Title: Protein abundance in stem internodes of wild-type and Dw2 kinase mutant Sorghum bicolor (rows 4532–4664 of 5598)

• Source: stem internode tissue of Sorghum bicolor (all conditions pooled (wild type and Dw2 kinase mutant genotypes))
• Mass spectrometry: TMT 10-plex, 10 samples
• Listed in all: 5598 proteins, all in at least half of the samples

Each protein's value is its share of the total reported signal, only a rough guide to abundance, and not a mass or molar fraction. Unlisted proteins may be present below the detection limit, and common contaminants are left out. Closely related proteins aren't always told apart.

• Arabidopsis casein kinase 1 Rice CK1_CaseinKinase_1.2 - CK1 includes the casein kinase 1 kinases, expressed (Sobic.003G193500.1); 17 ppm
• Arabidopsis formyltransferase, putative Rice formyl transferase, putative, expressed (Sobic.003G261200.1); 17 ppm
• Arabidopsis dehydration-induced protein (ERD15) Rice expressed protein (Sobic.009G100800.1); 17 ppm
• Arabidopsis DNA binding (Sobic.005G187400.2); 17 ppm
• Arabidopsis Rice coiled-coil domain-containing protein 25, putative, expressed (Sobic.009G083200.1); 17 ppm
• Arabidopsis ABC-2 type transporter family protein Rice ABC-2 type transporter domain containing protein, expressed (Sobic.003G387300.1); 17 ppm
• Arabidopsis CBF1-interacting co-repressor CIR, N-terminal (Sobic.007G216900.1); 17 ppm
• Arabidopsis Protein kinase superfamily protein Rice protein kinase domain containing protein, expressed (Sobic.001G159400.3); 17 ppm
• Arabidopsis ABA-responsive element binding protein 3 Rice bZIP transcription factor, putative, expressed (Sobic.009G178800.1); 17 ppm
• Arabidopsis NHL domain-containing protein Rice NHL repeat-containing protein, putative, expressed (Sobic.004G250600.2); 17 ppm
• Arabidopsis Protein of unknown function (DUF498/DUF598) Rice AGAP003819-PA, putative, expressed (Sobic.001G290700.1); 17 ppm
• Arabidopsis Protein kinase superfamily protein Rice protein kinase family protein, putative, expressed (Sobic.007G013300.4); 17 ppm
• Arabidopsis plastid developmental protein DAG, putative Rice DAG protein, chloroplast precursor, putative, expressed (Sobic.006G216000.1); 17 ppm
• Arabidopsis P-loop containing nucleoside triphosphate hydrolases superfamily protein Rice sulfotransferase domain containing protein, expressed (Sobic.007G206500.3); 17 ppm
• Arabidopsis EXORDIUM like 2 Rice phosphate-induced protein 1 conserved region domain containing protein, expressed (Sobic.007G225400.1); 17 ppm
• Arabidopsis LisH dimerisation motif (Sobic.003G214700.1); 17 ppm
• Arabidopsis DHHC-type zinc finger family protein Rice zinc finger DHHC domain-containing protein, putative, expressed (Sobic.007G191100.1); 17 ppm
• Arabidopsis 2-oxoglutarate (2OG) and Fe(II)-dependent oxygenase superfamily protein Rice 1-aminocyclopropane-1-carboxylate oxidase 2, putative, expressed (Sobic.001G006201.1); 17 ppm
• Arabidopsis C2H2-like zinc finger protein Rice ZOS12-03 - C2H2 zinc finger protein, expressed (Sobic.008G083000.3); 17 ppm
• Arabidopsis prohibitin 2 Rice prohibitin-2, putative, expressed (Sobic.001G018200.1); 17 ppm
• Arabidopsis thioredoxin M-type 4 Rice thioredoxin, putative, expressed (Sobic.010G279200.1); 17 ppm
• Arabidopsis Galactose mutarotase-like superfamily protein Rice aldose 1-epimerase, putative, expressed (Sobic.003G244000.1); 17 ppm
• Arabidopsis Phosphoglycerate mutase family protein Rice phosphoglycerate mutase, putative, expressed (Sobic.006G020900.1); 17 ppm
• Arabidopsis chromatin remodeling 5 Rice SNF2 family N-terminal domain containing protein, expressed (Sobic.002G404700.1); 17 ppm
• Arabidopsis TatD related DNase Rice deoxyribonuclease tatD, putative, expressed (Sobic.002G038200.1); 17 ppm
• Arabidopsis Rice expressed protein (Sobic.002G181600.2); 17 ppm
• Arabidopsis Mnd1 family protein Rice meiotic coiled-coil protein 7, putative, expressed (Sobic.002G153400.1); 17 ppm
• Arabidopsis trehalose-phosphatase/synthase 7 Rice trehalose synthase, putative, expressed (Sobic.003G284700.1); 17 ppm
• Arabidopsis SNARE-like superfamily protein Rice trafficking protein particle complex subunit, putative, expressed (Sobic.002G423800.3); 17 ppm
• Arabidopsis Clathrin adaptor complex small chain family protein Rice clathrin adaptor complex small chain domain containing protein, expressed (Sobic.001G446200.1); 17 ppm
• Arabidopsis Rice expressed protein (Sobic.008G118300.1); 17 ppm
• Arabidopsis Actin-like ATPase superfamily protein Rice O-sialoglycoprotein endopeptidase, putative, expressed (Sobic.009G071700.1); 17 ppm
• Arabidopsis DERLIN-2.2 Rice Der1-like family domain containing protein, expressed (Sobic.001G009300.1); 17 ppm
• Arabidopsis ent-kaurenoic acid hydroxylase 2 Rice cytochrome P450, putative, expressed (Sobic.010G007700.1); 17 ppm
• Arabidopsis UDP-Glycosyltransferase superfamily protein Rice UDP-glucoronosyl/UDP-glucosyl transferase, putative, expressed (Sobic.004G039500.1); 17 ppm
• Arabidopsis Nodulin MtN3 family protein Rice nodulin MtN3 family protein, putative, expressed (Sobic.004G133500.1); 17 ppm
• Arabidopsis Cytochrome b561/ferric reductase transmembrane with DOMON related domain Rice expressed protein (Sobic.006G133600.1); 17 ppm
• Arabidopsis Rice expressed protein (Sobic.001G339500.2); 17 ppm
• Arabidopsis Auxin-responsive family protein Rice auxin-responsive protein-related, putative, expressed (Sobic.001G471800.1); 17 ppm
• Arabidopsis Rice expressed protein (Sobic.005G164500.1); 17 ppm
• Arabidopsis Amino acid dehydrogenase family protein Rice bifunctional protein folD, putative, expressed (Sobic.004G018000.2); 17 ppm
• Arabidopsis nuclear factor Y, subunit B8 Rice histone-like transcription factor and archaeal histone, putative, expressed (Sobic.003G346500.1); 17 ppm
• Arabidopsis RNA polymerase II transcription mediators Rice expressed protein (Sobic.001G540400.2); 17 ppm
• Arabidopsis RNA-binding (RRM/RBD/RNP motifs) family protein Rice RNA recognition motif containing protein, putative, expressed (Sobic.002G022400.1); 17 ppm
• Arabidopsis Alba DNA/RNA-binding protein Rice protein of unknown function domain containing protein, expressed (Sobic.006G080000.1); 17 ppm
• Arabidopsis ribosomal protein S17 Rice transportin-2, putative, expressed (Sobic.006G280050.1); 17 ppm
• Arabidopsis pfkB-like carbohydrate kinase family protein Rice kinase, pfkB family, putative, expressed (Sobic.008G156300.4); 17 ppm
• Arabidopsis NAD(P)-binding Rossmann-fold superfamily protein Rice uncharacterized oxidoreductase yoxD, putative, expressed (Sobic.004G178100.1); 17 ppm
• Arabidopsis Ribosomal protein L18ae/LX family protein Rice 60S ribosomal protein L18a, putative, expressed (Sobic.005G091700.1); 16 ppm
• Arabidopsis alfin-like 3 Rice PHD finger protein, putative, expressed (Sobic.003G382100.2); 16 ppm
• Arabidopsis Pentatricopeptide repeat (PPR) superfamily protein Rice EMB1796, putative, expressed (Sobic.009G210100.1); 16 ppm
• Arabidopsis Cytochrome b561/ferric reductase transmembrane with DOMON related domain Rice auxin-responsive protein, putative, expressed (Sobic.009G226900.1); 16 ppm
• Arabidopsis Leucine-rich repeat protein kinase family protein Rice inactive receptor kinase At2g26730 precursor, putative, expressed (Sobic.002G419200.3); 16 ppm
• Arabidopsis DegP protease 1 Rice OsDegp9 - Putative Deg protease homologue, expressed (Sobic.009G237000.1); 16 ppm
• Arabidopsis nuclear RNA polymerase A2 Rice DNA-directed RNA polymerase I subunit RPA2, putative, expressed (Sobic.004G019200.1); 16 ppm
• Arabidopsis Calcium-dependent protein kinase family protein Rice CAMK_CAMK_like.15 - CAMK includes calcium/calmodulin depedent protein kinases, expressed (Sobic.004G279100.2); 16 ppm
• Arabidopsis Rice expressed protein (Sobic.004G252000.1); 16 ppm
• Arabidopsis alpha/beta-Hydrolases superfamily protein Rice hydrolase, alpha/beta fold family domain containing protein, expressed (Sobic.001G025300.2); 16 ppm
• Arabidopsis DNA-binding storekeeper protein-related transcriptional regulator Rice expressed protein (Sobic.010G079800.1); 16 ppm
• Arabidopsis alfin-like 6 Rice PHD finger protein, putative, expressed (Sobic.009G140700.1); 16 ppm
• Arabidopsis bromo-adjacent homology (BAH) domain-containing protein Rice BAH domain containing protein, expressed (Sobic.003G176900.1); 16 ppm
• Arabidopsis Rice placental protein 11 precursor, putative, expressed (Sobic.006G164400.1); 16 ppm
• Arabidopsis SNF2 domain-containing protein / helicase domain-containing protein / zinc finger protein-related Rice EDA16, putative, expressed (Sobic.007G063000.2); 16 ppm
• Arabidopsis Rice expressed protein (Sobic.004G053900.1); 16 ppm
• Arabidopsis Cytochrome c oxidase, subunit Vib family protein Rice expressed protein (Sobic.007G141100.1); 16 ppm
• Arabidopsis Myosin family protein with Dil domain Rice XIK, putative, expressed (Sobic.003G198500.2); 16 ppm
• Arabidopsis glucuronidase 1 Rice heparanase-like protein precursor, putative, expressed (Sobic.001G460100.1); 16 ppm
• Arabidopsis DOMAIN OF UNKNOWN FUNCTION 724 5 Rice expressed protein (Sobic.005G153000.3); 16 ppm
• Arabidopsis aspartate kinase 1 Rice aspartokinase, chloroplast precursor, putative, expressed (Sobic.001G011700.1); 16 ppm
• Arabidopsis Ribosomal protein L31e family protein Rice 60S ribosomal protein L31, putative, expressed (Sobic.004G259700.1); 16 ppm
• Arabidopsis Leucine-rich repeat (LRR) family protein Rice leucine-rich repeat family protein, putative, expressed (Sobic.005G199700.1); 16 ppm
• Arabidopsis alfin-like 7 Rice PHD finger protein, putative, expressed (Sobic.005G086200.1); 16 ppm
• Arabidopsis Rice expressed protein (Sobic.008G129100.1); 16 ppm
• Arabidopsis Rice retrotransposon protein, putative, unclassified, expressed (Sobic.002G177500.2); 16 ppm
• Arabidopsis Rice expressed protein (Sobic.002G353600.3); 16 ppm
• Arabidopsis Plant protein of unknown function (DUF639) Rice expressed protein (Sobic.003G369400.1); 16 ppm
• Arabidopsis Glutathione S-transferase family protein Rice glutathione S-transferase, putative, expressed (Sobic.006G216300.1); 16 ppm
• Arabidopsis ralf-like 33 Rice RALFL9 - Rapid ALkalinization Factor RALF family protein precursor, expressed (Sobic.003G117500.1); 16 ppm
• Arabidopsis Protein of unknown function (DUF2296) Rice expressed protein (Sobic.006G263100.1); 16 ppm
• Arabidopsis germin-like protein 5 Rice Cupin domain containing protein, expressed (Sobic.003G060000.1); 16 ppm
• Arabidopsis Rice expressed protein (Sobic.006G253400.1); 16 ppm
• Arabidopsis Tho complex subunit 7/Mft1p Rice THO complex subunit 7, putative, expressed (Sobic.001G529000.1); 16 ppm
• Arabidopsis IQ calmodulin-binding motif family protein Rice calmodulin-binding protein, putative, expressed (Sobic.005G036800.1); 16 ppm
• Arabidopsis Ribonuclease E inhibitor RraA/Dimethylmenaquinone methyltransferase Rice regulator of ribonuclease, putative, expressed (Sobic.003G069500.1); 16 ppm
• Arabidopsis Rice expressed protein (Sobic.005G202000.1); 16 ppm
• Arabidopsis protein tyrosine phosphatases (Sobic.007G171400.1); 16 ppm
• Arabidopsis Galactosyltransferase family protein Rice galactosyltransferase family protein, putative, expressed (Sobic.007G118500.1); 16 ppm
• Arabidopsis Microsomal signal peptidase 12 kDa subunit (SPC12) Rice signal peptidase complex subunit 1, putative, expressed (Sobic.001G148700.1); 16 ppm
• Arabidopsis RNA binding (RRM/RBD/RNP motifs) family protein Rice RNA recognition motif containing protein, putative, expressed (Sobic.005G025700.1); 16 ppm
• Arabidopsis Target of Myb protein 1 Rice VHS and GAT domain containing protein, expressed (Sobic.001G283500.2); 16 ppm
• Arabidopsis Rice BZIP protein, putative, expressed (Sobic.003G168100.1); 16 ppm
• Arabidopsis thiamin pyrophosphokinase1 Rice thiamin pyrophosphokinase 1, putative, expressed (Sobic.003G414600.1); 16 ppm
• Arabidopsis PRA1 (Prenylated rab acceptor) family protein Rice prenylated rab acceptor, putative, expressed (Sobic.001G095300.1); 16 ppm
• Arabidopsis Predicted pyridoxal phosphate-dependent enzyme, YBL036C type Rice proline synthetase co-transcribed bacterial homolog protein, putative, expressed (Sobic.009G045100.1); 16 ppm
• Arabidopsis syntaxin of plants 43 Rice syntaxin, putative, expressed (Sobic.003G023500.2); 16 ppm
• Arabidopsis RNA-dependent RNA polymerase 6 Rice RNA-dependent RNA polymerase, putative, expressed (Sobic.003G177000.1); 16 ppm
• Arabidopsis ARF GAP-like zinc finger-containing protein ZIGA4 Rice GTPase-activating protein, putative, expressed (Sobic.003G332800.5); 16 ppm
• Arabidopsis UDP-glucosyl transferase 88A1 Rice anthocyanidin 5,3-O-glucosyltransferase, putative, expressed (Sobic.003G288000.1); 16 ppm
• Arabidopsis Patched family protein Rice niemann-Pick C1 protein precursor, putative, expressed (Sobic.006G179400.1); 16 ppm
• Arabidopsis SEUSS-like 2 Rice transcriptional corepressor SEUSS, putative, expressed (Sobic.005G079800.1); 16 ppm
• Arabidopsis D-aminoacyl-tRNA deacylases Rice ethanol tolerance protein GEKO1, putative, expressed (Sobic.010G185500.1); 16 ppm
• Arabidopsis Haloacid dehalogenase-like hydrolase (HAD) superfamily protein Rice haloacid dehalogenase-like hydrolase family protein, putative, expressed (Sobic.002G388400.1); 16 ppm
• Arabidopsis Lysyl-tRNA synthetase, class II Rice tRNA synthetases class II domain containing protein, expressed (Sobic.001G022500.1); 16 ppm
• Arabidopsis Rice nucleolar protein,Nop52 containing protein, expressed (Sobic.006G248900.2); 16 ppm
• Arabidopsis Rice expressed protein (Sobic.006G180600.1); 16 ppm
• Arabidopsis Ribosomal protein S5 family protein Rice ribosomal protein, putative, expressed (Sobic.001G191000.1); 16 ppm
• Arabidopsis ribosomal protein S15A E Rice 40S ribosomal protein S15a, putative, expressed (Sobic.001G342200.1); 16 ppm
• Arabidopsis ABC transporter of the mitochondrion 3 Rice ABC transporter, ATP-binding protein, putative, expressed (Sobic.001G383300.1); 16 ppm
• Arabidopsis zinc finger (CCCH-type) family protein Rice zinc finger C-x8-C-x5-C-x3-H type family protein, expressed (Sobic.006G002800.1); 16 ppm
• Arabidopsis end binding protein 1C Rice ATEB1A-like microtubule associated protein, putative, expressed (Sobic.001G205000.1); 16 ppm
• Arabidopsis Phosphoribosyltransferase family protein Rice phosphoribosyl transferase, putative, expressed (Sobic.010G193600.1); 16 ppm
• Arabidopsis beta-hydroxyisobutyryl-CoA hydrolase 1 Rice enoyl-CoA hydratase/isomerase family protein, putative, expressed (Sobic.001G290000.1); 16 ppm
• Arabidopsis Insulinase (Peptidase family M16) protein Rice mitochondrial-processing peptidase subunit alpha, mitochondrial precursor, putative, expressed (Sobic.003G440600.1); 16 ppm
• Arabidopsis Endoplasmic reticulum vesicle transporter protein Rice endoplasmic reticulum-Golgi intermediate compartment protein 3, putative, expressed (Sobic.001G389200.1); 16 ppm
• Arabidopsis DNAJ heat shock N-terminal domain-containing protein Rice dnaJ domain containing protein, expressed (Sobic.003G171500.1); 16 ppm
• Arabidopsis transducin family protein / WD-40 repeat family protein Rice WD domain, G-beta repeat domain containing protein, expressed (Sobic.010G147700.1); 16 ppm
• Arabidopsis Homeobox-leucine zipper family protein / lipid-binding START domain-containing protein Rice START domain containing protein, expressed (Sobic.001G157400.1); 16 ppm
• Arabidopsis GPI transamidase component family protein / Gaa1-like family protein Rice GPI transamidase component family protein, putative, expressed (Sobic.003G259100.2); 16 ppm
• Arabidopsis Leucine-rich repeat (LRR) family protein Rice receptor-like protein kinase precursor, putative, expressed (Sobic.009G134000.1); 16 ppm
• Arabidopsis SNARE-like superfamily protein Rice clathrin adaptor complex small chain domain containing protein, expressed (Sobic.007G119600.1); 15 ppm
• Arabidopsis expansin A1 Rice expansin precursor, putative, expressed (Sobic.004G238801.1); 15 ppm
• Arabidopsis Regulator of Vps4 activity in the MVB pathway protein Rice histone deacetylase 6, putative, expressed (Sobic.008G108500.3); 15 ppm
• Arabidopsis ABC transporter family protein Rice ABC transporter, ATP-binding protein, putative, expressed (Sobic.007G164000.1); 15 ppm
• Arabidopsis Protein of unknown function (DUF59) Rice expressed protein (Sobic.001G072800.1); 15 ppm
• Arabidopsis DWNN domain, a CCHC-type zinc finger Rice transposon protein, putative, CACTA, En/Spm sub-class, expressed (Sobic.001G241100.1); 15 ppm
• Arabidopsis RNA-binding (RRM/RBD/RNP motifs) family protein Rice RNA recognition motif containing protein, putative, expressed (Sobic.001G487100.1); 15 ppm
• Arabidopsis cyclin-dependent kinase D1 (Sobic.009G126600.1); 15 ppm
• Arabidopsis actin related protein 2 Rice actin, putative, expressed (Sobic.002G426300.1); 15 ppm
• Arabidopsis Ribosomal L5P family protein Rice ribosomal protein L5, putative, expressed (Sobic.001G524900.1); 15 ppm
• Arabidopsis Insulinase (Peptidase family M16) protein Rice mitochondrial-processing peptidase subunit, mitochondrial precursor, putative, expressed (Sobic.003G274800.1); 15 ppm
• Arabidopsis chloroplastic lipocalin Rice OsCHL Chloroplastic lipocalin, expressed (Sobic.006G222700.2); 15 ppm
• Arabidopsis binding Rice tetratricopeptide repeat domain containing protein, expressed (Sobic.006G184900.1); 15 ppm
• Arabidopsis Exostosin family protein Rice exostosin family domain containing protein, expressed (Sobic.001G303300.1); 15 ppm